Mus musculus Atf1 – Cyclic AMP-dependent transcription factor ATF-1

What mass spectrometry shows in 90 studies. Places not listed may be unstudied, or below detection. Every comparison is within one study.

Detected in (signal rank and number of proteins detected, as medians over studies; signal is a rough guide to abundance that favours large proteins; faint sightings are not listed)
  cortical GFP-negative cells — #450 of 4700 (1 study)
  T cells — #970 of 7400 (1 study)
  lung neutrophils — #850 of 3800 (1 study)
  visceral adipose tissue — #1500 of 8700 (1 study)
  hematopoietic progenitor cells — #1400 of 6600 (1 study)
  pancreatic cancer cells — #1400 of 7100 (1 study)
  subcutaneous adipose tissue — #1900 of 8700 (1 study)
  naive CD4+ T cells — #1300 of 3800 (1 study)
  CD8+ T cells — #1900 of 7100 (4 studies, 1100 to 4900)
  leukemia stem cells — #1800 of 6100 (2 studies, 560 to 3100)
  blood basophils — #1500 of 3700 (1 study)
  KP-1 cells — #1500 of 3600 (1 study)
  KPK cells — #1500 of 3700 (1 study)
  somites — #2200 of 7800 (1 study)
  mast cells — #2100 of 6600 (1 study)
  anterior presomitic mesoderm — #2300 of 7800 (1 study)
  posterior presomitic mesoderm — #2300 of 7800 (1 study)
  glomerulus — #2300 of 7400 (2 studies, 2200 to 2400)
  Paneth cells — #1900 of 4600 (1 study)
  Paneth cells (Mus musculus with Salmonella enterica) — #1900 of 4600 (1 study)
  induced regulatory T cells — #1800 of 3800 (1 study)
  BV-2 cells — #2500 of 7100 (2 studies, 1500 to 3500)
  spinal cord macrophages — #2800 of 8400 (1 study)
  microglia — #2700 of 7200 (4 studies, 750 to 3200)
  hepatocytes — #2300 of 5300 (2 studies, 2000 to 2700)
  embryonic stem cells — #2300 of 4900 (11 studies, middle half 1400 to 2400)
  skin fibroblasts — #2500 of 5400 (1 study)
  pancreas — #3100 of 7900 (1 study)
  CGR8 cells — #2800 of 6000 (1 study)
  fibroblasts — #3200 of 7900 (1 study)
  kidney tubules — #2700 of 5600 (1 study)
  NIH-3T3 cells — #3100 of 6800 (3 studies, 970 to 4100)
  embryonic fibroblasts — #3100 of 6000 (10 studies, middle half 2500 to 3900)
  activated CD4+ T cells — #2700 of 4400 (1 study)
  Th17 cells — #3200 of 6000 (1 study)
  colon — #3800 of 8200 (2 studies, 3400 to 4100)
  immortalized bone marrow-derived macrophages — #3000 of 5100 (1 study)
  lineage-negative bone marrow cells — #2700 of 4000 (1 study)
  liver — #3500 of 6400 (9 studies, middle half 3100 to 3900)
  Pfa1 cells — #2800 of 4100 (1 study)
  GT1-7 cells — #2900 of 4200 (1 study)
  thoracic aorta — #4000 of 7900 (1 study)
  cytotoxic T cells — #3400 of 5700 (2 studies, 3100 to 3700)
  mIMCD3 cells — #3400 of 5400 (1 study)
  marginal zone B cells — #3400 of 4900 (1 study)
  splenic marginal zone B cells — #3400 of 4900 (1 study)
  pluripotent stem cells — #4100 of 7000 (1 study)
  ovary — #4500 of 7900 (1 study)
  B cells — #4000 of 6000 (1 study)
  IMG microglial cells — #4700 of 7800 (2 studies, 4300 to 5100)
  MH22a cells — #4200 of 6300 (1 study)
  B16-F10 cells — #4800 of 7400 (1 study)
  kidney — #5700 of 11000 (1 study)
  blood progenitor cells — #5300 of 8300 (1 study)
  striatum — #5400 of 7800 (1 study)
  brain — #6800 of 9900 (1 study)

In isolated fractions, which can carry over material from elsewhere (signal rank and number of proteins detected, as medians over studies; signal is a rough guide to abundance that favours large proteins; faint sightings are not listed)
  embryonic stem cells, chromatin — #1000 of 7900 (1 study)
  embryonic stem cells, nucleus — #1100 of 6700 (1 study)

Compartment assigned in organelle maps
  nuclear chromatin — E14TG2a cells
  chromatin — E14TG2a cells

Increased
  anti-IgM (40 h) vs naive — B cells purified from lymph nodes of adult C57BL/6 mice — 2.1× (n=3)
  anti-IgM + anti-CD40 (40 h) vs naive — B cells purified from lymph nodes of adult C57BL/6 mice — 1.8× (n=3)
  wild-type Citrobacter rodentium infection vs uninfected — intestinal epithelial cells isolated from the colon of mice — 1.7× (n=2)
  valinomycin vs vehicle — mouse NIH-3T3 fibroblasts — 2.4× (n=3)

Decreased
  activated vs naive — primary B cells from mouse lymph nodes — 2.3× (n=3)
  Lonp1 siRNA knockdown (48 h) vs non-targeting siRNA — immortalized mouse embryonic fibroblasts — quantified only in control (n=3)
  Ctu1 knockout vs control, both with 50 nM rapamycin — mouse EPP2 pancreatic cancer cells with doxycycline-induced Cas9 — 2.2× (n=5)
  Elp3 knockout vs control, both with 50 nM rapamycin — mouse EPP2 pancreatic cancer cells with doxycycline-induced Cas9 — 2.1× (n=5)
  50 nM rapamycin (40 h) vs DMSO in Ctu1 knockout cells — mouse EPP2 pancreatic cancer cells with doxycycline-induced Cas9 — 1.6× (n=5)
  50 nM rapamycin (40 h) vs DMSO in Elp3 knockout cells — mouse EPP2 pancreatic cancer cells with doxycycline-induced Cas9 — 1.5× (n=5)
  24 h 2D culture of primary hepatocytes vs whole liver — primary hepatocytes isolated from liver of adult male C57BL/6NTac mice and 2D-cultured vs liver of adult male C57BL/6NTac mice — 3.1× (n=8)

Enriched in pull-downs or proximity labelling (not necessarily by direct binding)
  anti-GR pull-down vs IgG pull-down, in wild-type cells — anti-GR ChIP pull-downs from mouse embryonic fibroblasts — quantified only in wild-type GR (n=3)
  double-stranded ISD vs single-stranded ISD DNA — nucleic acid affinity pull-downs from lysates of mouse RAW 264.7 macrophages — 12× (n=4)
  RNA:ISD hybrid vs single-stranded ISD DNA — nucleic acid affinity pull-downs from lysates of mouse RAW 264.7 macrophages — 2.9× (n=4)

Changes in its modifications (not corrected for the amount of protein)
  S196 phosphorylation (P81269): day 3 vs day 1 after plating, wild-type Erk1 — mouse NIH3T3 cell clones stably expressing human Erk1 — 2.5× lower (n=3)
  S196 phosphorylation (P81269): day 3 vs day 1 after plating, Erk1 R84H — mouse NIH3T3 cell clones stably expressing human Erk1 — 2× lower (n=3)